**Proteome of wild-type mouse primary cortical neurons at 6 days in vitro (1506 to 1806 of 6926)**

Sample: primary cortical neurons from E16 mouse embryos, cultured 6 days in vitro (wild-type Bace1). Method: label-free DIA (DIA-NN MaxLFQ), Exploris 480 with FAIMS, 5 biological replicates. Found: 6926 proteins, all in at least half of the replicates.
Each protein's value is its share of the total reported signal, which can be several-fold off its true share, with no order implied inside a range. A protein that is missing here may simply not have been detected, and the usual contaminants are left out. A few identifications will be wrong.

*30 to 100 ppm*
Abce1 [P61222]
Abcf1 [Q6P542]
Acaa1a [Q921H8]
Acad9 [Q8JZN5]
Acadsb [Q9DBL1]
Acbd6 [Q9D061]
Acot9 [Q9R0X4]
Acsbg1 [Q99PU5]
Acsl6 [Q91WC3]
Actl6b [Q99MR0]
Actn1 [Q7TPR4]
Actr1b [Q8R5C5]
Acvr2a [P27038]
Add3 [Q9QYB5]
Adnp [Q9Z103]
Ado [Q6PDY2]
Afg3l2 [Q8JZQ2]
Agpat1 [O35083]
Aifm1 [Q9Z0X1]
Akap1 [O08715]
Aldh4a1 [Q8CHT0]
Aldh6a1 [Q9EQ20]
Aldh9a1 [Q9JLJ2]
Anapc2 [Q8BZQ7]
Apmap [Q9D7N9]
Arfgap1 [Q9EPJ9]
Arhgap35 [Q91YM2]
Arpp19 [P56212]
Asb6 [Q91ZU1]
Atcay [Q8BHE3]
Atg12 [Q9CQY1]
Atg7 [Q9D906]
Atl1 [Q8BH66]
Atl3 [Q91YH5]
Atp1a2 [Q6PIE5]
Atp1b3 [P97370]
Atxn2 [O70305]
Bax [Q07813]
Bcat1 [P24288]
Bcl2l13 [P59017]
Bcl7a [Q9CXE2]
Bpnt1 [Q9Z0S1]
Cacna2d1 [O08532]
Calb2 [Q08331]
Cald1 [E9QA15]
Camlg [P49070]
Cap2 [Q9CYT6]
Capza1 [P47753]
Cdc5l [Q6A068]
Cdk5 [P49615]
Celf1 [P28659]
Cers6 [Q8C172]
Chchd6 [Q91VN4]
Chl1 [P70232]
Cnot1 [Q6ZQ08]
Cnot10 [Q8BH15]
Cops8 [Q8VBV7]
Cpne3 [Q8BT60]
Cracd [Q5PR69]
Creb1 [Q01147]
Crkl [P47941]
Csk [P41241]
Csnk1a1 [Q8BK63]
Csnk1d/Csnk1e [Q9DC28]
Csnk1e [Q9JMK2]
Csnk2b [P67871]
Csrp1 [P97315]
Cstf2 [Q8BIQ5]
Ctnnbl1 [Q9CWL8]
Cul1 [Q9WTX6]
Cul2 [Q9D4H8]
Cul5 [Q9D5V5]
Cyrib [Q921M7]
Dctn4 [Q8CBY8]
Dctn5 [Q9QZB9]
Dcun1d4 [Q8CCA0]
Ddx19a [Q61655]
Ddx23 [D3Z0M9]
Ddx46 [Q569Z5]
Dlg2 [Q91XM9]
Dmxl2 [Q8BPN8]
Dnajc5 [P60904]
Dtd1 [Q9DD18]
Ech1 [O35459]
Eci1 [P42125]
Eef1e1 [Q9D1M4]
Eif1/Eif1b [P48024]
Eif2b3 [B1AUN2]
Eif3m [Q99JX4]
Eif4g3 [Q80XI3]
Eif5b [Q05D44]
Elmo2 [Q8BHL5]
Elp1 [Q7TT37]
Elp3 [Q9CZX0]
Emc6 [Q9CQW0]
Emc7 [Q9EP72]
Eny2 [Q9JIX0]
Erc1 [Q99MI1]
Ergic3 [Q9CQE7]
Evi5l [H3BKQ3]
Evl [P70429]
Exoc7 [O35250]
Exoc8 [Q6PGF7]
Fads2 [Q9Z0R9]
Fam171a2 [A2A699]
Fam241b [Q9D882]
Fdft1 [P53798]
Fis1 [Q9CQ92]
Fiz1 [Q9WTJ4]
Fkbp8 [O35465]
Flot2 [Q60634]
Fth1 [P09528]
Ftl1 [P29391]
Gad1 [P48318]
Gad2 [P48320]
Gal3st4 [Q3V1B8]
Gatad2b [Q8VHR5]
Gde1 [Q9JL56]
Gls [D3Z7P3]
Golm2 [Q6P2L7]
Gpaa1 [Q9WTK3]
Gpc1 [Q9QZF2]
Gpc4 [P51655]
Gpsm1 [Q6IR34]
Gria1 [P23818]
Grpel1 [Q99LP6]
Gsn [P13020]
Hectd1 [Q69ZR2]
Hist1h2af [Q8CGP5]
Hmox1 [P14901]
Hmox2 [O70252]
Hnrnph3 [D3Z3N4]
Hook3 [Q8BUK6]
Hp1bp3 [Q3TEA8]
Hypk [Q9CR41]
Ide [Q9JHR7]
Idi1 [P58044]
Igfbp5 [Q07079]
Impdh2 [P24547]
Ipo9 [Q91YE6]
Itgb1 [P09055]
Kctd12 [Q6WVG3]
Kif13b [A0A286YCV9]
Kif1c/Kif1a/Kif1b [O35071]
Kif21b [Q9QXL1]
Kpna3 [O35344]
Kpna6 [O35345]
Lamp2 [P17047]
Lamtor3 [O88653]
Lancl2 [Q9JJK2]
Larp7 [Q05CL8]
Lbr [Q3U9G9]
Letm1 [Q9Z2I0]
Lgalsl [Q8VED9]
Lin7a [Q8JZS0]
Lingo1 [Q9D1T0]
Lrpap1 [P55302]
Lsm14b [Q8CGC4]
Lxn [P70202]
Lypla1 [P97823]
Lypla2 [Q9WTL7]
M6pr [P24668]
Manf [Q9CXI5]
Map4k4 [P97820]
Mat2b [Q99LB6]
Mff [Q6PCP5]
Mia3 [Q8BI84]
Mlec [Q6ZQI3]
Mmgt1 [Q8K273]
Mob1b/Mob1a [Q8BPB0]
Mpi [Q924M7]
Mrpl12 [Q9DB15]
Mtx2 [O88441]
Mydgf [Q9CPT4]
Myg1 [Q9JK81]
Nampt [Q99KQ4]
Ncbp1 [Q3UYV9]
Ndufs6 [P52503]
Nf1 [Q04690]
Nif3l1 [Q9EQ80]
Nit2 [Q9JHW2]
Nop58 [Q6DFW4]
Npc1 [O35604]
Nploc4 [P60670]
Nrbp1 [Q99J45]
Nrxn1 [Q9CS84]
Nt5dc2 [A0A2I3BR81]
Nudt10/Nudt11 [P0C027]
Nudt16l1 [Q8VHN8]
Nudt21 [Q9CQF3]
Ogdhl [E9Q7L0]
Opcml [G5E8G3]
Osbp [Q3B7Z2]
Osbpl2 [Q8BX94]
Osbpl8 [B9EJ86]
Oxa1l [Q8BGA9]
P4ha1 [Q60715]
Pabpc4 [Q6PHQ9]
Pacs1 [Q8K212]
Paip1 [Q8VE62]
Pcbp3 [P57722]
Pcca [Q91ZA3]
Pcsk1n [Q9QXV0]
Pcyox1l [Q8C7K6]
Pdcd10 [Q8VE70]
Pdlim5 [Q8CI51]
Pfdn5 [Q9WU28]
Pfkl [P12382]
Pgm2l1 [Q8CAA7]
Pgm3 [Q9CYR6]
Phf5a [P83870]
Pigs [Q6PD26]
Pitpnb [P53811]
Pkia [P63248]
Plbd2 [Q3TCN2]
Ppfia3 [P60469]
Ppp1r14b [Q62084]
Pqbp1 [Q91VJ5]
Prrc2c [Q3TLH4]
Prrt2 [E9PUL5]
Prune2 [Q52KR3]
Ptdss2 [Q9Z1X2]
Ptk2 [P34152]
Ptprz1 [B9EKR1]
Pygm [Q9WUB3]
Qars1 [Q8BML9]
Rab31 [Q921E2]
Rab4a [P56371]
Rab4b [Q91ZR1]
Rab9b [Q8BHH2]
Rbbp9 [O88851]
Reep1 [Q8BGH4]
Reep2 [Q8VCD6]
Rida [P52760]
Rnf114 [Q9ET26]
Rnh1 [Q91VI7]
Rpl31 [P62900]
Rpl32 [P62911]
Rpl35a [O55142]
RtcA [Q9D7H3]
Sbds [P70122]
Scamp3 [O35609]
Scarb2 [O35114]
Sdhd [Q9CXV1]
Sec62 [Q8BU14]
Sel1l [Q9Z2G6]
Sf3a2 [Q62203]
Sf3a3 [Q9D554]
Sh2b1 [Q91ZM2]
Sirpa [P97797]
Slc1a3 [P56564]
Slc1a4 [O35874]
Slc8a1 [P70414]
Smarca2 [Q6DIC0]
Smarca4/Smarca2 [Q3TKT4]
Snrnp200 [Q6P4T2]
Snw1 [Q9CSN1]
Sort1 [Q6PHU5]
Sqstm1 [Q64337]
Srp14 [P16254]
Ssbp1 [Q9CYR0]
Ssh2 [Q5SW75]
Stard3nl [Q9DCI3]
Stt3b [Q3TDQ1]
Sumo1 [P63166]
Tbc1d24 [Q3UUG6]
Tbcd [Q8BYA0]
Tfg [Q9Z1A1]
Thyn1 [Q91YJ3]
Timm8a1 [Q9WVA2]
Timm8b [P62077]
Tm9sf4 [Q8BH24]
Tmco1 [Q921L3]
Tmem126a [Q9D8Y1]
Tmem256 [Q5F285]
Tmsb4x [P20065]
Tnpo1 [Q8BFY9]
Tnpo3 [Q6P2B1]
Tomm34 [Q9CYG7]
Top2b [Q64511]
Tp53bp1 [P70399]
Tpd52 [Q62393]
Trap1 [Q9CQN1]
Trappc4 [Q9ES56]
Trio [Q0KL02]
Trnt1 [Q8K1J6]
Tsnax [Q9QZE7]
Twf1 [Q91YR1]
Txn2 [P97493]
Txndc17 [Q9CQM5]
Txndc9 [Q9CQ79]
Ubap2l [Q80X50]
Ube4b [Q9ES00]
Usp10 [P52479]
Vps26b [Q8C0E2]
Vps29 [Q9QZ88]
Vps4a [Q8VEJ9]
Wasf1 [Q8R5H6]
Washc1 [Q8VDD8]
Xpo5 [Q924C1]
Xpo7 [Q9EPK7]